# Protein content of human A549 lung adenocarcinoma cells expressing an anti-HA scFv–ADRM1 fusion [1-363 of 6907]

A549 cells, a human lung adenocarcinoma line, were transfected with a fusion of the proteasomal ubiquitin receptor ADRM1 to a single-chain antibody fragment that recognises the HA epitope tag. With no HA-tagged target in the cells, this construct served as a negative control for a proteasome-targeting degradation strategy. Whole cells were lysed in SDS and the proteome was measured by TMTpro-labelled mass spectrometry.

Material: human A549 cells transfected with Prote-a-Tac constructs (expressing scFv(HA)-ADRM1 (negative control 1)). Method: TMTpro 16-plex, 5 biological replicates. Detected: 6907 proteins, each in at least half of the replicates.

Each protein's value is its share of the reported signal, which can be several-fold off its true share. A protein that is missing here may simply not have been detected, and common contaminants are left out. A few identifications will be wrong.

| Gene | Accession | Protein name | Amount (ppm) |
| --- | --- | --- | --- |
| KRT8 | P05787 | Keratin, type II cytoskeletal 8 | 12000 |
| PLEC | Q15149 | Plectin | 7300 |
| KRT18 | P05783 | Keratin, type I cytoskeletal 18 | 6600 |
| ACTB | P60709 | Actin, cytoplasmic 1 | 5800 |
| AHNAK | Q09666 | Neuroblast differentiation-associated protein AHNAK | 5500 |
| HSP90AB1 | P08238 | Heat shock protein HSP 90-beta | 5100 |
| GAPDH | P04406 | Glyceraldehyde-3-phosphate dehydrogenase | 5000 |
| MYH9 | P35579 | Myosin-9 | 4800 |
| FLNB | O75369 | Filamin-B | 4800 |
| ALDH1A1 | P00352 | Aldehyde dehydrogenase 1A1 | 4800 |
| ENO1 | P06733 | Alpha-enolase | 4600 |
| ANXA2 | P07355 | Annexin A2 | 4300 |
| FLNA | P21333 | Filamin-A | 4300 |
| PKM | P14618 | Pyruvate kinase PKM | 4300 |
| HSPA8 | P11142 | Heat shock cognate 71 kDa protein | 4100 |
| VIM | P08670 | Vimentin | 3800 |
| ACTN4 | O43707 | Alpha-actinin-4 | 3800 |
| DYNC1H1 | Q14204 | Cytoplasmic dynein 1 heavy chain 1 | 3700 |
| HSPD1 | P10809 | 60 kDa heat shock protein, mitochondrial | 3600 |
| AKR1B10 | O60218 | Aldo-keto reductase family 1 member B10 | 3300 |
| KRT7 | Q3KNV1 | KRT7 protein | 3100 |
| G6PD | P11413 | Glucose-6-phosphate 1-dehydrogenase | 3000 |
| PGK1 | P00558 | Phosphoglycerate kinase 1 | 3000 |
| SPTAN1 | Q13813 | Spectrin alpha chain, non-erythrocytic 1 | 3000 |
| PRKDC | P78527 | DNA-dependent protein kinase catalytic subunit | 3000 |
| TKT | P29401 | Transketolase | 3000 |
| NCL | P19338 | Nucleolin | 2800 |
| HSPA5 | P11021 | Endoplasmic reticulum chaperone BiP | 2800 |
| EEF2 | P13639 | Elongation factor 2 | 2700 |
| HSP90B1 | P14625 | Endoplasmin | 2700 |
| SPTBN1 | Q01082 | Spectrin beta chain, non-erythrocytic 1 | 2700 |
| ACLY | P53396 | ATP-citrate synthase | 2600 |
| EEF1A1 | P68104 | Elongation factor 1-alpha 1 | 2500 |
| CLTC | Q00610 | Clathrin heavy chain 1 | 2500 |
| ALDOA | P04075 | Fructose-bisphosphate aldolase A | 2500 |
| TUBA1C | Q9BQE3 | Tubulin alpha-1C chain | 2400 |
| HSP90AA1 | P07900 | Heat shock protein HSP 90-alpha | 2400 |
| HSPA9 | P38646 | Stress-70 protein, mitochondrial | 2400 |
| YWHAE | P62258 | 14-3-3 protein epsilon | 2300 |
| LDHA | P00338 | L-lactate dehydrogenase A chain | 2300 |
| PGD | P52209 | 6-phosphogluconate dehydrogenase, decarboxylating | 2200 |
| H2BC5 | P58876 | Histone H2B type 1-D | 2200 |
| AKR1C3 | P42330 | Aldo-keto reductase family 1 member C3 | 2100 |
| ATP5F1A | P25705 | ATP synthase F(1) complex subunit alpha, mitochondrial | 2100 |
| FASN | P49327 | Fatty acid synthase | 2100 |
| MSN | P26038 | Moesin | 2100 |
| STAT1 | P42224 | Signal transducer and activator of transcription 1-alpha/beta | 2100 |
| RRBP1 | Q9P2E9 | Ribosome-binding protein 1 | 2000 |
| RNF213 | Q63HN8 | E3 ubiquitin-protein ligase RNF213 | 2000 |
| LRPPRC | P42704 | Leucine-rich PPR motif-containing protein, mitochondrial | 2000 |
| PRDX1 | Q06830 | Peroxiredoxin-1 | 2000 |
| VCP | P55072 | Transitional endoplasmic reticulum ATPase | 2000 |
| ANXA1 | P04083 | Annexin A1 | 2000 |
| PFN1 | P07737 | Profilin-1 | 1900 |
| TLN1 | Q9Y490 | Talin-1 | 1900 |
| PDIA4 | P13667 | Protein disulfide-isomerase A4 | 1900 |
| LMNA | P02545 | Prelamin-A/C | 1900 |
| GPI | P06744 | Glucose-6-phosphate isomerase | 1900 |
| ANXA4 | P09525 | Annexin A4 | 1900 |
| STIP1 | P31948 | Stress-induced-phosphoprotein 1 | 1900 |
| H4C1 | P62805 | Histone H4 | 1900 |
| HSPA1B | P0DMV9 | Heat shock 70 kDa protein 1B | 1800 |
| PPIA | P62937 | Peptidyl-prolyl cis-trans isomerase A | 1800 |
| LDHB | P07195 | L-lactate dehydrogenase B chain | 1800 |
| HSPA4 | P34932 | Heat shock 70 kDa protein 4 | 1800 |
| HNRNPM | P52272 | Heterogeneous nuclear ribonucleoprotein M | 1800 |
| EIF4A1 | P60842 | Eukaryotic initiation factor 4A-I | 1700 |
| MAP1B | P46821 | Microtubule-associated protein 1B | 1700 |
| ATP5F1B | P06576 | ATP synthase F(1) complex subunit beta, mitochondrial | 1700 |
| CALM3 | P0DP25 | Calmodulin-3 | 1700 |
| P4HB | P07237 | Protein disulfide-isomerase | 1600 |
| ACTN1 | P12814 | Alpha-actinin-1 | 1600 |
| VCL | P18206 | Vinculin | 1600 |
| NPM1 | P06748 | Nucleophosmin | 1600 |
| MYOF | Q9NZM1 | Myoferlin | 1600 |
| IQGAP1 | P46940 | Ras GTPase-activating-like protein IQGAP1 | 1600 |
| NQO1 | P15559 | NAD(P)H dehydrogenase [quinone] 1 | 1600 |
| HNRNPK | P61978 | Heterogeneous nuclear ribonucleoprotein K | 1500 |
| PDIA3 | P30101 | Protein disulfide-isomerase A3 | 1500 |
| PFKP | Q01813 | ATP-dependent 6-phosphofructokinase, platelet type | 1500 |
| HNRNPA1 | P09651 | Heterogeneous nuclear ribonucleoprotein A1 | 1500 |
| ATP2A2 | P16615 | Sarcoplasmic/endoplasmic reticulum calcium ATPase 2 | 1400 |
| HNRNPA2B1 | P22626 | Heterogeneous nuclear ribonucleoproteins A2/B1 | 1400 |
| HNRNPU | Q00839 | Heterogeneous nuclear ribonucleoprotein U | 1400 |
| RPS3 | P23396 | Small ribosomal subunit protein uS3 | 1400 |
| CFL1 | P23528 | Cofilin-1 | 1400 |
| GSTP1 | P09211 | Glutathione S-transferase P | 1400 |
| PLS3 | P13797 | Plastin-3 | 1400 |
| TXNRD1 | Q16881 | Thioredoxin reductase 1, cytoplasmic | 1400 |
| TAGLN2 | P37802 | Transgelin-2 | 1400 |
| XRCC5 | P13010 | X-ray repair cross-complementing protein 5 | 1400 |
| NME2 | P22392 | Nucleoside diphosphate kinase B | 1400 |
| DSP | P15924 | Desmoplakin | 1400 |
| XRCC6 | P12956 | X-ray repair cross-complementing protein 6 | 1300 |
| CPS1 | P31327 | Carbamoyl-phosphate synthase [ammonia], mitochondrial | 1300 |
| CCT8 | P50990 | T-complex protein 1 subunit theta | 1300 |
| MAP4 | P27816 | Microtubule-associated protein 4 | 1300 |
| AHNAK2 | Q8IVF2 | Protein AHNAK2 | 1300 |
| CCT5 | P48643 | T-complex protein 1 subunit epsilon | 1300 |
| CCT2 | P78371 | T-complex protein 1 subunit beta | 1300 |
| UGDH | O60701 | UDP-glucose 6-dehydrogenase | 1300 |
| TPR | P12270 | Nucleoprotein TPR | 1200 |
| TALDO1 | P37837 | Transaldolase | 1200 |
| NONO | Q15233 | Non-POU domain-containing octamer-binding protein | 1200 |
| AHCY | P23526 | Adenosylhomocysteinase | 1200 |
| PGAM1 | P18669 | Phosphoglycerate mutase 1 | 1200 |
| AKAP12 | Q02952 | A-kinase anchor protein 12 | 1200 |
| SNRNP200 | O75643 | U5 small nuclear ribonucleoprotein 200 kDa helicase | 1200 |
| EIF3A | Q14152 | Eukaryotic translation initiation factor 3 subunit A | 1200 |
| GCN1 | Q92616 | Stalled ribosome sensor GCN1 | 1200 |
| ALDH3A1 | P30838 | Aldehyde dehydrogenase, dimeric NADP-preferring | 1200 |
| RPS27A | P62979 | Ubiquitin-ribosomal protein eS31 fusion protein | 1200 |
| PRPF8 | Q6P2Q9 | Pre-mRNA-processing-splicing factor 8 | 1200 |
| UBA1 | P22314 | Ubiquitin-like modifier-activating enzyme 1 | 1200 |
| TPI1 | P60174 | Triosephosphate isomerase | 1100 |
| EPRS1 | P07814 | Bifunctional glutamate/proline--tRNA ligase | 1100 |
| SFPQ | P23246 | Splicing factor, proline- and glutamine-rich | 1100 |
| HNRNPC | P07910 | Heterogeneous nuclear ribonucleoproteins C1/C2 | 1100 |
| H1-3 | P16402 | Histone H1.3 | 1100 |
| DHX9 | Q08211 | ATP-dependent RNA helicase A | 1100 |
| SSB | P05455 | Lupus La protein | 1100 |
| PARP1 | P09874 | Poly [ADP-ribose] polymerase 1 | 1100 |
| PABPC1 | P11940 | Polyadenylate-binding protein 1 | 1100 |
| RPL3 | P39023 | Large ribosomal subunit protein uL3 | 1100 |
| FKBP4 | Q02790 | Peptidyl-prolyl cis-trans isomerase FKBP4 | 1100 |
| CANX | P27824 | Calnexin | 1100 |
| MDH2 | P40926 | Malate dehydrogenase, mitochondrial | 1100 |
| VDAC1 | P21796 | Non-selective voltage-gated ion channel VDAC1 | 1100 |
| SND1 | Q7KZF4 | Staphylococcal nuclease domain-containing protein 1 | 1100 |
| PPIB | P23284 | Peptidyl-prolyl cis-trans isomerase B | 1100 |
| AARS1 | P49588 | Alanine--tRNA ligase, cytoplasmic | 1000 |
| SLC3A2 | P08195 | Amino acid transporter heavy chain SLC3A2 | 1000 |
| HSPE1 | P61604 | 10 kDa heat shock protein, mitochondrial | 1000 |
| RANBP2 | P49792 | E3 SUMO-protein ligase RanBP2 | 1000 |
| CCT3 | P49368 | T-complex protein 1 subunit gamma | 1000 |
| PCBP1 | Q15365 | Poly(rC)-binding protein 1 | 1000 |
| MTHFD1 | P11586 | C-1-tetrahydrofolate synthase, cytoplasmic | 1000 |
| RPS3A | P61247 | Small ribosomal subunit protein eS1 | 990 |
| DDX3X | O00571 | ATP-dependent RNA helicase DDX3X | 980 |
| MKI67 | P46013 | Proliferation marker protein Ki-67 | 980 |
| CCT7 | Q99832 | T-complex protein 1 subunit eta | 960 |
| HADHA | P40939 | Trifunctional enzyme subunit alpha, mitochondrial | 960 |
| NUMA1 | Q14980 | Nuclear mitotic apparatus protein 1 | 960 |
| ILF3 | Q12906 | Interleukin enhancer-binding factor 3 | 950 |
| KPNB1 | Q14974 | Importin subunit beta-1 | 950 |
| KTN1 | Q86UP2 | Kinectin | 950 |
| CALR | P27797 | Calreticulin | 950 |
| MACF1 | Q9UPN3 | Microtubule-actin cross-linking factor 1, isoforms 1/2/3/4/5 | 930 |
| RPS4X | P62701 | Small ribosomal subunit protein eS4, X isoform | 930 |
| PHB2 | Q99623 | Prohibitin-2 | 920 |
| IMMT | Q16891 | MICOS complex subunit MIC60 | 920 |
| HDLBP | Q00341 | Vigilin | 910 |
| EIF4G1 | Q04637 | Eukaryotic translation initiation factor 4 gamma 1 | 900 |
| UCHL1 | P09936 | Ubiquitin carboxyl-terminal hydrolase isozyme L1 | 890 |
| TUFM | P49411 | Elongation factor Tu, mitochondrial | 890 |
| MATR3 | P43243 | Matrin-3 | 880 |
| GDI2 | P50395 | Rab GDP dissociation inhibitor beta | 880 |
| RBMX | P38159 | RNA-binding motif protein, X chromosome | 880 |
| CKAP5 | Q14008 | Cytoskeleton-associated protein 5 | 870 |
| SLC25A5 | P05141 | ADP/ATP translocase 2 | 870 |
| RPL5 | P46777 | Large ribosomal subunit protein uL18 | 870 |
| ATIC | P31939 | Bifunctional purine biosynthesis protein ATIC | 860 |
| DDX5 | P17844 | Probable ATP-dependent RNA helicase DDX5 | 860 |
| TXN | P10599 | Thioredoxin | 860 |
| HNRNPH1 | P31943 | Heterogeneous nuclear ribonucleoprotein H | 850 |
| GANAB | Q14697 | Neutral alpha-glucosidase AB | 840 |
| PYGL | P06737 | Glycogen phosphorylase, liver form | 840 |
| PYGB | P11216 | Glycogen phosphorylase, brain form | 840 |
| SUPT16H | Q9Y5B9 | FACT complex subunit SPT16 | 840 |
| PCNA | P12004 | Proliferating cell nuclear antigen | 830 |
| LMNB1 | P20700 | Lamin-B1 | 830 |
| EIF5A | P63241 | Eukaryotic translation initiation factor 5A-1 | 830 |
| TOP2B | Q02880 | DNA topoisomerase 2-beta | 820 |
| PSMC3 | P17980 | 26S proteasome regulatory subunit 6A | 820 |
| MYH10 | P35580 | Myosin-10 | 820 |
| CCT6A | P40227 | T-complex protein 1 subunit zeta | 820 |
| MX1 | P20591 | Interferon-induced GTP-binding protein Mx1 | 820 |
| DDX21 | Q9NR30 | Nucleolar RNA helicase 2 | 810 |
| ADAR | P55265 | Double-stranded RNA-specific adenosine deaminase | 800 |
| PNPT1 | Q8TCS8 | Polyribonucleotide nucleotidyltransferase 1, mitochondrial | 800 |
| EEF1G | P26641 | Elongation factor 1-gamma | 800 |
| MYO1B | O43795 | Unconventional myosin-Ib | 800 |
| PDCD6IP | Q8WUM4 | Programmed cell death 6-interacting protein | 800 |
| DPYSL2 | Q16555 | Dihydropyrimidinase-related protein 2 | 800 |
| RPN1 | P04843 | Dolichyl-diphosphooligosaccharide--protein glycosyltransferase subunit 1 | 790 |
| EZR | P15311 | Ezrin | 790 |
| RPS2 | P15880 | Small ribosomal subunit protein uS5 | 780 |
| SLC25A3 | Q00325 | Solute carrier family 25 member 3 | 780 |
| NPEPPS | P55786 | Puromycin-sensitive aminopeptidase | 780 |
| PA2G4 | Q9UQ80 | Proliferation-associated protein 2G4 | 780 |
| RPLP0 | P05388 | Large ribosomal subunit protein uL10 | 780 |
| PDIA6 | Q15084 | Protein disulfide-isomerase A6 | 780 |
| SF3B1 | O75533 | Splicing factor 3B subunit 1 | 780 |
| PTGR1 | Q14914 | Prostaglandin reductase 1 | 780 |
| YWHAZ | P63104 | 14-3-3 protein zeta/delta | 780 |
| HNRNPR | O43390 | Heterogeneous nuclear ribonucleoprotein R | 770 |
| ANXA5 | P08758 | Annexin A5 | 760 |
| CCT4 | P50991 | T-complex protein 1 subunit delta | 760 |
| CSE1L | P55060 | Exportin-2 | 760 |
| UBR4 | Q5T4S7 | E3 ubiquitin-protein ligase UBR4 | 750 |
| RPL6 | Q02878 | Large ribosomal subunit protein eL6 | 750 |
| ANXA6 | P08133 | Annexin A6 | 750 |
| RPL10A | P62906 | Large ribosomal subunit protein uL1 | 750 |
| TARS1 | P26639 | Threonine--tRNA ligase 1, cytoplasmic | 750 |
| CKAP4 | Q07065 | Cytoskeleton-associated protein 4 | 740 |
| XPO1 | O14980 | Exportin-1 | 740 |
| YWHAQ | P27348 | 14-3-3 protein theta | 740 |
| CAND1 | Q86VP6 | Cullin-associated NEDD8-dissociated protein 1 | 740 |
| DDB1 | Q16531 | DNA damage-binding protein 1 | 740 |
| HNRNPL | P14866 | Heterogeneous nuclear ribonucleoprotein L | 740 |
| RPL4 | P36578 | Large ribosomal subunit protein uL4 | 740 |
| HUWE1 | Q7Z6Z7 | E3 ubiquitin-protein ligase HUWE1 | 740 |
| HADHB | P55084 | Trifunctional enzyme subunit beta, mitochondrial | 730 |
| MDH1 | P40925 | Malate dehydrogenase, cytoplasmic | 730 |
| IARS1 | P41252 | Isoleucine--tRNA ligase, cytoplasmic | 730 |
| CAD | P27708 | Multifunctional protein CAD | 730 |
| CAST | P20810 | Calpastatin | 720 |
| LTA4H | P09960 | Leukotriene A-4 hydrolase | 720 |
| ASPH | Q12797 | Aspartyl/asparaginyl beta-hydroxylase | 710 |
| YWHAG | P61981 | 14-3-3 protein gamma | 710 |
| MCM6 | Q14566 | DNA replication licensing factor MCM6 | 710 |
| TUBB | P07437 | Tubulin beta chain | 710 |
| TFRC | P02786 | Transferrin receptor protein 1 | 700 |
| DHX15 | O43143 | ATP-dependent RNA helicase DHX15 | 700 |
| SF3B3 | Q15393 | Splicing factor 3B subunit 3 | 700 |
| FUBP1 | Q96AE4 | Far upstream element-binding protein 1 | 700 |
| TRIM28 | Q13263 | Transcription intermediary factor 1-beta | 700 |
| RACK1 | P63244 | Small ribosomal subunit protein RACK1 | 700 |
| HSPH1 | Q92598 | Heat shock protein 105 kDa | 700 |
| EEF1D | P29692 | Elongation factor 1-delta | 700 |
| LASP1 | Q14847 | LIM and SH3 domain protein 1 | 690 |
| NARS1 | O43776 | Asparagine--tRNA ligase, cytoplasmic | 690 |
| EIF2S2 | P20042 | Eukaryotic translation initiation factor 2 subunit 2 | 690 |
| LAP3 | P28838 | Cytosol aminopeptidase | 690 |
| ITGB1 | P05556 | Integrin beta-1 | 690 |
| MCM7 | P33993 | DNA replication licensing factor MCM7 | 680 |
| IDH1 | O75874 | Isocitrate dehydrogenase [NADP] cytoplasmic | 670 |
| TOP1 | P11387 | DNA topoisomerase 1 | 670 |
| SMC2 | O95347 | Structural maintenance of chromosomes protein 2 | 670 |
| RPL7 | P18124 | Large ribosomal subunit protein uL30 | 670 |
| RPS9 | P46781 | Small ribosomal subunit protein uS4 | 670 |
| SERBP1 | Q8NC51 | SERPINE1 mRNA-binding protein 1 | 660 |
| BLVRB | P30043 | Flavin reductase (NADPH) | 660 |
| H3-3A | P84243 | Histone H3.3 | 660 |
| TCP1 | P17987 | T-complex protein 1 subunit alpha | 660 |
| COPA | P53621 | Coatomer subunit alpha | 650 |
| SEPTIN9 | Q9UHD8 | Septin-9 | 650 |
| EIF3C | Q99613 | Eukaryotic translation initiation factor 3 subunit C | 650 |
| HDGF | P51858 | Hepatoma-derived growth factor | 650 |
| KYNU | Q16719 | Kynureninase | 650 |
| HMGB1 | P09429 | High mobility group protein B1 | 650 |
| MYL12B | O14950 | Myosin regulatory light chain 12B | 650 |
| RPS19 | P39019 | Small ribosomal subunit protein eS19 | 640 |
| TOP2A | P11388 | DNA topoisomerase 2-alpha | 640 |
| CAP1 | Q01518 | Adenylyl cyclase-associated protein 1 | 640 |
| MVP | Q14764 | Major vault protein | 640 |
| RARS1 | P54136 | Arginine--tRNA ligase, cytoplasmic | 640 |
| NUDC | Q9Y266 | Nuclear migration protein nudC | 640 |
| KIF5B | P33176 | Kinesin-1 heavy chain | 640 |
| BCAP31 | P51572 | B-cell receptor-associated protein 31 | 640 |
| SF3B2 | Q13435 | Splicing factor 3B subunit 2 | 640 |
| LARS1 | Q9P2J5 | Leucine--tRNA ligase, cytoplasmic | 640 |
| SRSF1 | Q07955 | Serine/arginine-rich splicing factor 1 | 640 |
| PSMD1 | Q99460 | 26S proteasome non-ATPase regulatory subunit 1 | 640 |
| TRAP1 | Q12931 | Heat shock protein 75 kDa, mitochondrial | 640 |
| SMC3 | Q9UQE7 | Structural maintenance of chromosomes protein 3 | 630 |
| HNRNPA3 | P51991 | Heterogeneous nuclear ribonucleoprotein A3 | 630 |
| KHSRP | Q92945 | Far upstream element-binding protein 2 | 630 |
| DARS1 | P14868 | Aspartate--tRNA ligase, cytoplasmic | 630 |
| TCOF1 | Q13428 | Treacle protein | 620 |
| PSMD2 | Q13200 | 26S proteasome non-ATPase regulatory subunit 2 | 620 |
| HSPB1 | P04792 | Heat shock protein beta-1 | 620 |
| RUVBL2 | Q9Y230 | RuvB-like 2 | 620 |
| RAB10 | P61026 | Ras-related protein Rab-10 | 610 |
| ATP1A1 | P05023 | Sodium/potassium-transporting ATPase subunit alpha-1 | 610 |
| ARHGDIA | P52565 | Rho GDP-dissociation inhibitor 1 | 610 |
| HYOU1 | Q9Y4L1 | Hypoxia up-regulated protein 1 | 600 |
| EFTUD2 | Q15029 | 116 kDa U5 small nuclear ribonucleoprotein component | 600 |
| BZW1 | Q7L1Q6 | eIF5-mimic protein 2 | 600 |
| EIF3B | P55884 | Eukaryotic translation initiation factor 3 subunit B | 600 |
| MCM3 | P25205 | DNA replication licensing factor MCM3 | 600 |
| MYL6 | P60660 | Myosin light polypeptide 6 | 600 |
| EIF3L | Q9Y262 | Eukaryotic translation initiation factor 3 subunit L | 600 |
| MYBBP1A | Q9BQG0 | Myb-binding protein 1A | 590 |
| OAS3 | Q9Y6K5 | 2'-5'-oligoadenylate synthase 3 | 590 |
| RPS18 | P62269 | Small ribosomal subunit protein uS13 | 590 |
| VDAC2 | P45880 | Non-selective voltage-gated ion channel VDAC2 | 590 |
| PSMC1 | P62191 | 26S proteasome regulatory subunit 4 | 590 |
| MCM4 | P33991 | DNA replication licensing factor MCM4 | 590 |
| MCM5 | P33992 | DNA replication licensing factor MCM5 | 590 |
| RPS10 | P46783 | Small ribosomal subunit protein eS10 | 590 |
| NASP | P49321 | Nuclear autoantigenic sperm protein | 590 |
| CHD4 | Q14839 | Chromodomain-helicase-DNA-binding protein 4 | 580 |
| POR | P16435 | NADPH--cytochrome P450 reductase | 580 |
| USP5 | P45974 | Ubiquitin carboxyl-terminal hydrolase 5 | 580 |
| CTNNA1 | P35221 | Catenin alpha-1 | 580 |
| TJP1 | Q07157 | Tight junction protein 1 | 580 |
| SYNE2 | Q8WXH0 | Nesprin-2 | 570 |
| GOLGB1 | Q14789 | Golgin subfamily B member 1 | 570 |
| DDX1 | Q92499 | ATP-dependent RNA helicase DDX1 | 570 |
| THRAP3 | Q9Y2W1 | Thyroid hormone receptor-associated protein 3 | 570 |
| DDX39B | Q13838 | Spliceosome RNA helicase DDX39B | 570 |
| ACACA | Q13085 | Acetyl-CoA carboxylase 1 | 570 |
| MYO1C | O00159 | Unconventional myosin-Ic | 570 |
| AKR1B1 | P15121 | Aldo-keto reductase family 1 member B1 | 570 |
| RPL17 | P18621 | Large ribosomal subunit protein uL22 | 570 |
| UGGT1 | Q9NYU2 | UDP-glucose:glycoprotein glucosyltransferase 1 | 570 |
| RAD50 | Q92878 | DNA repair protein RAD50 | 560 |
| MCM2 | P49736 | DNA replication licensing factor MCM2 | 560 |
| ACADVL | P49748 | Very long-chain specific acyl-CoA dehydrogenase, mitochondrial | 560 |
| RPL23A | P62750 | Large ribosomal subunit protein uL23 | 560 |
| ABCC1 | P33527 | Multidrug resistance-associated protein 1 | 560 |
| SMC1A | Q14683 | Structural maintenance of chromosomes protein 1A | 550 |
| CAPZB | P47756 | F-actin-capping protein subunit beta | 550 |
| PSMD3 | O43242 | 26S proteasome non-ATPase regulatory subunit 3 | 550 |
| SMC4 | Q9NTJ3 | Structural maintenance of chromosomes protein 4 | 550 |
| LMNB2 | Q03252 | Lamin-B2 | 540 |
| GLUD1 | P00367 | Glutamate dehydrogenase 1, mitochondrial | 540 |
| C1QBP | Q07021 | Complement component 1 Q subcomponent-binding protein, mitochondrial | 540 |
| CTTN | Q14247 | Src substrate cortactin | 540 |
| TPM1 | P09493 | Tropomyosin alpha-1 chain | 530 |
| SYNCRIP | O60506 | Heterogeneous nuclear ribonucleoprotein Q | 530 |
| GSR | P00390 | Glutathione reductase, mitochondrial | 530 |
| RPS13 | P62277 | Small ribosomal subunit protein uS15 | 530 |
| EML4 | Q9HC35 | Echinoderm microtubule-associated protein-like 4 | 530 |
| IGF2BP1 | Q9NZI8 | Insulin-like growth factor 2 mRNA-binding protein 1 | 530 |
| PRRC2C | Q9Y520 | Protein PRRC2C | 530 |
| CBR1 | P16152 | Carbonyl reductase [NADPH] 1 | 530 |
| EIF5B | O60841 | Eukaryotic translation initiation factor 5B | 520 |
| DDX46 | Q7L014 | Probable ATP-dependent RNA helicase DDX46 | 520 |
| GTF2I | P78347 | General transcription factor II-I | 520 |
| RPS15A | P62244 | Small ribosomal subunit protein uS8 | 520 |
| AKR1C2 | P52895 | Aldo-keto reductase family 1 member C2 | 520 |
| PSMC5 | P62195 | 26S proteasome regulatory subunit 8 | 520 |
| HEATR1 | Q9H583 | HEAT repeat-containing protein 1 | 520 |
| PRKCSH | P14314 | Glucosidase 2 subunit beta | 520 |
| CSDE1 | O75534 | Cold shock domain-containing protein E1 | 520 |
| NAA15 | Q9BXJ9 | N-alpha-acetyltransferase 15, NatA auxiliary subunit | 520 |
| MSH6 | P52701 | DNA mismatch repair protein Msh6 | 520 |
| KARS1 | Q15046 | Lysine--tRNA ligase | 510 |
| RAB1B | Q9H0U4 | Ras-related protein Rab-1B | 510 |
| RPL7A | P62424 | Large ribosomal subunit protein eL8 | 510 |
| SF3A1 | Q15459 | Splicing factor 3A subunit 1 | 510 |
| PDCD11 | Q14690 | Protein RRP5 homolog | 510 |
| PHB1 | P35232 | Prohibitin 1 | 510 |
| ANP32A | P39687 | Acidic leucine-rich nuclear phosphoprotein 32 family member A | 510 |
| RPN2 | P04844 | Dolichyl-diphosphooligosaccharide--protein glycosyltransferase subunit 2 | 510 |
| SMCHD1 | A6NHR9 | Structural maintenance of chromosomes flexible hinge domain-containing protein 1 | 510 |
| WDR1 | O75083 | WD repeat-containing protein 1 | 510 |
| RPS8 | P62241 | Small ribosomal subunit protein eS8 | 500 |
| RPS16 | P62249 | Small ribosomal subunit protein uS9 | 500 |
| XRN2 | Q9H0D6 | 5'-3' exoribonuclease 2 | 500 |
| GOT2 | P00505 | Aspartate aminotransferase, mitochondrial | 500 |
| IFIT1 | P09914 | Antiviral innate immune response effector IFIT1 | 500 |
| USP9X | Q93008 | Ubiquitin carboxyl-terminal hydrolase 9X | 500 |
| MYO18A | Q92614 | Unconventional myosin-XVIIIa | 500 |
| GARS1 | P41250 | Glycine--tRNA ligase | 500 |
| RPLP2 | P05387 | Large ribosomal subunit protein P2 | 490 |
| PGM1 | P36871 | Phosphoglucomutase-1 | 490 |
| RIF1 | Q5UIP0 | Telomere-associated protein RIF1 | 490 |
| EIF4B | P23588 | Eukaryotic translation initiation factor 4B | 490 |
| RPL24 | P83731 | Large ribosomal subunit protein eL24 | 490 |
| GMPS | P49915 | GMP synthase [glutamine-hydrolyzing] | 490 |

Keratins 8, 18 and 7 rank near the top, as expected for an epithelial carcinoma line, alongside plectin, actin and glycolytic enzymes. ALDH1A1, AKR1B10, AKR1C3, G6PD, TKT and PGD are prominent, which matches A549 cells, whose constitutively active NRF2 pathway drives aldo-keto reductase and pentose phosphate enzymes.